# MFS domain-containing protein (C27A7.6), Caenorhabditis elegans

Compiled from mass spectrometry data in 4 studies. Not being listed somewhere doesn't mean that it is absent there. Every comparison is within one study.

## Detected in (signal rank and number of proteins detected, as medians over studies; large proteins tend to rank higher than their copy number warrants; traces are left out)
whole body [#2300 of 5100 (2 studies, 2000 to 2700)]
young adult [#3700 of 5400 (1 study)]

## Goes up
adult day 12 vs adult day 2, both control RNAi [whole adult Caenorhabditis elegans worms fed E. coli HT115]: 2.6-fold (n=5)
cisplatin (300 ug/ml, 6 h) vs untreated [1-day-old adult Caenorhabditis elegans wild-type worms]: 2.9-fold (n=4)
cisplatin (300 ug/ml, 6 h) vs untreated, in sek-1 mutants [1-day-old adult Caenorhabditis elegans sek-1 mutant worms]: 1.3-fold (n=4)

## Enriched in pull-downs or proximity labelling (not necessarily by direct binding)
SUTU-7::TurboID pull-down vs SEC-61.B TurboID control [streptavidin pull-downs of biotinylated proteins from whole L4/young adult Caenorhabditis elegans MP3 strain]: 2.2-fold (n=3)
SUTU-7::TurboID pull-down in maco-1 mutant vs SEC-61.B TurboID control [streptavidin pull-downs of biotinylated proteins from whole L4/young adult Caenorhabditis elegans MP3 strain]: 2-fold (n=3)